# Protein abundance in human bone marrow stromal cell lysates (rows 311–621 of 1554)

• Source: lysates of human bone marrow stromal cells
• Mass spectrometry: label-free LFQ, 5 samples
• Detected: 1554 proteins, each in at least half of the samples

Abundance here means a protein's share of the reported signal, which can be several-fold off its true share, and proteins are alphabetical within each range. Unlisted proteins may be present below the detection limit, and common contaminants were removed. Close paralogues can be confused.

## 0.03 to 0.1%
gene,protein
ACO2,"Aconitate hydratase, mitochondrial"
ACTR1A,Alpha-centractin
AHCYL1/AHCYL2,S-adenosylhomocysteine hydrolase-like protein 1
ALCAM,CD166 antigen
ALDH9A1,4-trimethylaminobutyraldehyde dehydrogenase
ALDOC,Fructose-bisphosphate aldolase C
ANXA11,Annexin A11
AP2A1,AP-2 complex subunit alpha-1
ARL6IP5,PRA1 family protein 3
ARPC5,Actin-related protein 2/3 complex subunit 5
ASAH1,Acid ceramidase
ASS1,Argininosuccinate synthase
ATP5PO,"ATP synthase peripheral stalk subunit OSCP, mitochondrial"
BZW1,eIF5-mimic protein 2
CAMK2D,Calcium/calmodulin-dependent protein kinase type II subunit delta
CAPG,Macrophage-capping protein
CAPN1,Calpain-1 catalytic subunit
CAPNS1,Calpain small subunit 1
CAVIN3,Caveolae-associated protein 3
CBR1,Carbonyl reductase [NADPH] 1
CCT7,T-complex protein 1 subunit eta
CD151,CD151 antigen
CDC37,Hsp90 co-chaperone Cdc37
CMPK1,UMP-CMP kinase
COPA,Coatomer subunit alpha
CORO1C,Coronin-1C
CS,"Citrate synthase, mitochondrial"
CTNNB1,Catenin beta-1
DCTN1,Dynactin subunit 1
EIF3A,Eukaryotic translation initiation factor 3 subunit A
EIF4B,Eukaryotic translation initiation factor 4B
ERP29,Endoplasmic reticulum resident protein 29
ESYT1,Extended synaptotagmin-1
GDI1,Rab GDP dissociation inhibitor alpha
GFPT1,Glutamine--fructose-6-phosphate aminotransferase [isomerizing] 1
GNAI2,Guanine nucleotide-binding protein G(i) subunit alpha-2
GNAQ,Guanine nucleotide-binding protein G(q) subunit alpha
GNG12,Guanine nucleotide-binding protein G(I)/G(S)/G(O) subunit gamma-12
GOT1,"Aspartate aminotransferase, cytoplasmic"
GOT2,"Aspartate aminotransferase, mitochondrial"
GPNMB,Transmembrane glycoprotein NMB
HMGB1/HMGB1P1,High mobility group protein B1
HSPE1,"10 kDa heat shock protein, mitochondrial"
IARS1,"Isoleucine--tRNA ligase, cytoplasmic"
IPO5,Importin-5
ITGA11,Integrin alpha-11
ITGA3,Integrin alpha-3
LMAN1,Protein ERGIC-53
LRPAP1,Alpha-2-macroglobulin receptor-associated protein
LRPPRC,"Leucine-rich PPR motif-containing protein, mitochondrial"
MACF1,"Microtubule-actin cross-linking factor 1, isoforms 1/2/3/4/5"
MAP1A,Microtubule-associated protein 1A
MAPRE1,Microtubule-associated protein RP/EB family member 1
MMP14,Matrix metalloproteinase-14
MRC2,C-type mannose receptor 2
NAGK,N-acetyl-D-glucosamine kinase
NIBAN1,Protein Niban 1
NPEPPS,Puromycin-sensitive aminopeptidase
NUDC,Nuclear migration protein nudC
OLA1,Obg-like ATPase 1
PCK2,"Phosphoenolpyruvate carboxykinase [GTP], mitochondrial"
PCYOX1,Prenylcysteine oxidase 1
PDAP1,28 kDa heat- and acid-stable phosphoprotein
PDLIM7,PDZ and LIM domain protein 7
PDXK,Pyridoxal kinase
PFKP,"ATP-dependent 6-phosphofructokinase, platelet type"
PFN2,Profilin
PHB2,Prohibitin-2
PLBD2,Putative phospholipase B-like 2
PLOD2,"Procollagen-lysine,2-oxoglutarate 5-dioxygenase 2"
PRDX4,Peroxiredoxin-4
PSMB5,Proteasome subunit beta type-5
PTBP1,Polypyrimidine tract-binding protein 1
RAB10,Ras-related protein Rab-10
RAB11B/RAB11A,Ras-related protein Rab-11B
RAB14,Ras-related protein Rab-14
RAB6A/RAB6B,Ras-related protein Rab-6A
RACK1,Small ribosomal subunit protein RACK1
RCN1,Reticulocalbin-1
RPL10/RPL10L,Large ribosomal subunit protein uL16
RPL13A,Large ribosomal subunit protein uL13
RPL17,Large ribosomal subunit protein uL22
RPL19,Large ribosomal subunit protein eL19
RPL21,Large ribosomal subunit protein eL21
RPL27,Large ribosomal subunit protein eL27
RPL29,Large ribosomal subunit protein eL29
RPL30,Large ribosomal subunit protein eL30
RPL31,Large ribosomal subunit protein eL31
RPL35A,Large ribosomal subunit protein eL33
RPL7,Large ribosomal subunit protein uL30
RPS11,Small ribosomal subunit protein uS17
RPS13,Small ribosomal subunit protein uS15
RPS16,Small ribosomal subunit protein uS9
RPS17,Small ribosomal subunit protein eS17
RPS23,Small ribosomal subunit protein uS12
RPS25,Small ribosomal subunit protein eS25
RPS6,Small ribosomal subunit protein eS6
RPSA,Small ribosomal subunit protein uS2
RSU1,Ras suppressor protein 1
S100A10,Protein S100-A10
S100A16,Protein S100-A16
SARS1,"Serine--tRNA ligase, cytoplasmic"
SEC23A,Protein transport protein Sec23A
SERBP1,SERPINE1 mRNA-binding protein 1
SNX3,Sorting nexin-3
SQOR,"Sulfide:quinone oxidoreductase, mitochondrial"
STAM,Signal transducing adapter molecule 1
TCP1,T-complex protein 1 subunit alpha
TMED10,Transmembrane emp24 domain-containing protein 10
TMED2,Transmembrane emp24 domain-containing protein 2
TMED9,Transmembrane emp24 domain-containing protein 9
TUFM,"Elongation factor Tu, mitochondrial"
UBE2L3,Ubiquitin-conjugating enzyme E2 L3
USO1,General vesicular transport factor p115
VAPA,Vesicle-associated membrane protein-associated protein A
VCAM1,Vascular cell adhesion protein 1
VDAC2,Non-selective voltage-gated ion channel VDAC2
VPS35,Vacuolar protein sorting-associated protein 35
YBX1,Y-box-binding protein 1

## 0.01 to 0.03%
symbol,protein_name
ADD1,Alpha-adducin
ADK,Adenosine kinase
AKR1A1,Aldo-keto reductase family 1 member A1
AKR7A2,Aflatoxin B1 aldehyde reductase member 2
ALDH7A1,Alpha-aminoadipic semialdehyde dehydrogenase
APEX1,DNA repair nuclease/redox regulator APEX1
ARSB,Arylsulfatase B
ATIC,Bifunctional purine biosynthesis protein ATIC
ATP5F1C,"ATP synthase F(1) complex subunit gamma, mitochondrial"
ATP6V1B2,"V-type proton ATPase subunit B, brain isoform"
ATP6V1E1,V-type proton ATPase subunit E 1
BLVRB,Flavin reductase (NADPH)
BPGM,Bisphosphoglycerate mutase
BSG,Basigin
BTF3L4,Transcription factor BTF3 homolog 4
CAP2,Adenylyl cyclase-associated protein 2
CARS1,"Cysteine--tRNA ligase, cytoplasmic"
CAT,Catalase
CD99,CD99 antigen
CDH13,Cadherin-13
CHMP4B,Charged multivesicular body protein 4b
CNN1,Calponin-1
COL14A1,Collagen alpha-1(XIV) chain
COL6A1,Collagen alpha-1(VI) chain
COL6A3,Collagen alpha-3(VI) chain
COMT,Catechol O-methyltransferase
COPE,Coatomer subunit epsilon
COPS2,COP9 signalosome complex subunit 2
COX4I1,"Cytochrome c oxidase subunit 4 isoform 1, mitochondrial"
CPNE3,Copine-3
CRYZ,Quinone oxidoreductase
CSTB,Cystatin-B
CYB5R1,NADH-cytochrome b5 reductase 1
DARS1,"Aspartate--tRNA ligase, cytoplasmic"
DDOST,Dolichyl-diphosphooligosaccharide--protein glycosyltransferase 48 kDa subunit
DECR1,"2,4-dienoyl-CoA reductase [(3E)-enoyl-CoA-producing], mitochondrial"
DLD,"Dihydrolipoyl dehydrogenase, mitochondrial"
DLST,"Dihydrolipoyllysine-residue succinyltransferase component of 2-oxoglutarate dehydrogenase complex, mitochondrial"
DNAJB11,DnaJ homolog subfamily B member 11
DYNC1I2,Cytoplasmic dynein 1 intermediate chain 2
DYNC1LI2,Cytoplasmic dynein 1 light intermediate chain 2
EDF1,Endothelial differentiation-related factor 1
EEF1B2,Elongation factor 1-beta
EHD1,EH domain-containing protein 1
ENO2,Gamma-enolase
ESD,S-formylglutathione hydrolase
ETFB,Electron transfer flavoprotein subunit beta
FAM114A1,Protein NOXP20
FAP,Prolyl endopeptidase FAP
FASN,Fatty acid synthase
FH,"Fumarate hydratase, mitochondrial"
FKBP3,Peptidyl-prolyl cis-trans isomerase FKBP3
FTH1,Ferritin heavy chain
GALNT1,Polypeptide N-acetylgalactosaminyltransferase 1
GLOD4,Glyoxalase domain-containing protein 4
GNB4,Guanine nucleotide-binding protein subunit beta-4
GNS,N-acetylglucosamine-6-sulfatase
GRHPR,Glyoxylate reductase/hydroxypyruvate reductase
GSR,"Glutathione reductase, mitochondrial"
GSTM2,Glutathione S-transferase Mu 2
HDGF,Hepatoma-derived growth factor
HEBP1,Heme-binding protein 1
HEXB,Beta-hexosaminidase subunit beta
HMGN2,Non-histone chromosomal protein HMG-17
HNRNPA1/HNRNPA1L2/HNRNPA1L3,Heterogeneous nuclear ribonucleoprotein A1
HNRNPA2B1,Heterogeneous nuclear ribonucleoproteins A2/B1
HSD17B4,Peroxisomal multifunctional enzyme type 2
IDH2,"Isocitrate dehydrogenase [NADP], mitochondrial"
IKBIP,Inhibitor of nuclear factor kappa-B kinase-interacting protein
ILK,Scaffold protein ILK
IMMT,MICOS complex subunit MIC60
IMPDH2,Inosine-5'-monophosphate dehydrogenase 2
KARS1,Lysine--tRNA ligase
KLC1,Kinesin light chain 1
LAP3,Cytosol aminopeptidase
LMAN2,Vesicular integral-membrane protein VIP36
LMCD1,LIM and cysteine-rich domains protein 1
LONP1,"Lon protease homolog, mitochondrial"
LTA4H,Leukotriene A-4 hydrolase
MCAM,Cell surface glycoprotein MUC18
MTHFD1,"C-1-tetrahydrofolate synthase, cytoplasmic"
MYL6,Myosin light polypeptide 6
MYLK,"Myosin light chain kinase, smooth muscle"
NACA,Nascent polypeptide-associated complex subunit alpha
NAP1L1,Nucleosome assembly protein 1-like 1
NPC2,NPC intracellular cholesterol transporter 2
NPR3,Atrial natriuretic peptide receptor 3
NPTN,Neuroplastin
NUCKS1,Nuclear ubiquitous casein and cyclin-dependent kinase substrate 1
P3H1,Prolyl 3-hydroxylase 1
PA2G4,Proliferation-associated protein 2G4
PABPC1,Polyadenylate-binding protein 1
PAFAH1B1,Platelet-activating factor acetylhydrolase IB subunit beta
PALM,Paralemmin-1
PARVA,Alpha-parvin
PAWR,PRKC apoptosis WT1 regulator protein
PCBP1,Poly(rC)-binding protein 1
PCBP2,Poly(rC)-binding protein 2
PDGFRB,Platelet-derived growth factor receptor beta
PDLIM1,PDZ and LIM domain protein 1
PEA15,Astrocytic phosphoprotein PEA-15
PFKL,"ATP-dependent 6-phosphofructokinase, liver type"
PGRMC2,Membrane-associated progesterone receptor component 2
PHB1,Prohibitin 1
PICALM,Phosphatidylinositol-binding clathrin assembly protein
PLCD1,"1-phosphatidylinositol 4,5-bisphosphate phosphodiesterase delta-1"
PLPP3,Phospholipid phosphatase 3
PPP1R12A,Protein phosphatase 1 regulatory subunit 12A
PRDX5,"Peroxiredoxin-5, mitochondrial"
PRKAR1A,cAMP-dependent protein kinase type I-alpha regulatory subunit
PRKAR2A,cAMP-dependent protein kinase type II-alpha regulatory subunit
PRPS1/PRPS2,Ribose-phosphate pyrophosphokinase 1
PSMA2,Proteasome subunit alpha type-2
PSMA4,Proteasome subunit alpha type-4
PSMA6,Proteasome subunit alpha type-6
PSMB1,Proteasome subunit beta type-1
PSMB4,Proteasome subunit beta type-4
PSMB6,Proteasome subunit beta type-6
PSMB7,Proteasome subunit beta type-7
PSMC1,26S proteasome regulatory subunit 4
PSMC2,26S proteasome regulatory subunit 7
PSMC6,26S proteasome regulatory subunit 10B
PSMD1,26S proteasome non-ATPase regulatory subunit 1
PSMD11,26S proteasome non-ATPase regulatory subunit 11
PSMD12,26S proteasome non-ATPase regulatory subunit 12
PSMD3,26S proteasome non-ATPase regulatory subunit 3
PSMD6,26S proteasome non-ATPase regulatory subunit 6
PSME2,Proteasome activator complex subunit 2
PTGES3,Prostaglandin E synthase 3
PTGR1,Prostaglandin reductase 1
PTMA,Prothymosin alpha
PTMS,Parathymosin
PYGL,"Glycogen phosphorylase, liver form"
RAB1B,Ras-related protein Rab-1B
RAB2A,Ras-related protein Rab-2A
RALA,Ras-related protein Ral-A
RAP1GDS1,Rap1 GTPase-GDP dissociation stimulator 1
REXO2,"Oligoribonuclease, mitochondrial"
RHOC,Rho-related GTP-binding protein RhoC
RPL10A,Large ribosomal subunit protein uL1
RPL11,Large ribosomal subunit protein uL5
RPL14,Large ribosomal subunit protein eL14
RPL15,Large ribosomal subunit protein eL15
RPL18,Large ribosomal subunit protein eL18
RPL18A,Large ribosomal subunit protein eL20
RPL22,Large ribosomal subunit protein eL22
RPL32,Large ribosomal subunit protein eL32
RPL37A,Large ribosomal subunit protein eL43
RPN2,Dolichyl-diphosphooligosaccharide--protein glycosyltransferase subunit 2
RPS12,Small ribosomal subunit protein eS12
RPS14,Small ribosomal subunit protein uS11
RPS15,Small ribosomal subunit protein uS19
RPS20,Small ribosomal subunit protein uS10
RPS26/RPS26P11,Small ribosomal subunit protein eS26
RPS7,Small ribosomal subunit protein eS7
RPS8,Small ribosomal subunit protein eS8
RRAS,Ras-related protein R-Ras
RTN3,Reticulon-3
SBDS,Ribosome maturation protein SBDS
SCP2,Sterol carrier protein 2
SEC61A1,Protein transport protein Sec61 subunit alpha isoform 1
SERPINB6,Serpin B6
SERPINE2,Glia-derived nexin
SET/SETSIP,Protein SET
SHMT2,"Serine hydroxymethyltransferase, mitochondrial"
SLC25A11,Mitochondrial 2-oxoglutarate/malate carrier protein
SLC3A2,Amino acid transporter heavy chain SLC3A2
SLC44A2,Choline transporter-like protein 2
SNX2,Sorting nexin-2
SNX6,Sorting nexin-6
SSB,Lupus La protein
SSBP1,"Single-stranded DNA-binding protein, mitochondrial"
STX7,Syntaxin-7
SWAP70,Switch-associated protein 70
SYNCRIP,Heterogeneous nuclear ribonucleoprotein Q
TBCA,Tubulin-specific chaperone A
TES,Testin
TMEM119,Transmembrane protein 119
TNPO1,Transportin-1
TOMM70,Mitochondrial import receptor subunit TOM70
TP53I3,Quinone oxidoreductase PIG3
TPP1,Tripeptidyl-peptidase 1
TPT1,Translationally-controlled tumor protein
TSN,Translin
TSPAN3,Tetraspanin-3
TXN,Thioredoxin
UBE2V1,Ubiquitin-conjugating enzyme E2 variant 1
UGGT1,UDP-glucose:glycoprotein glucosyltransferase 1
USP14,Ubiquitin carboxyl-terminal hydrolase 14
VARS1,Valine--tRNA ligase
VASP,Vasodilator-stimulated phosphoprotein
XRCC6,X-ray repair cross-complementing protein 6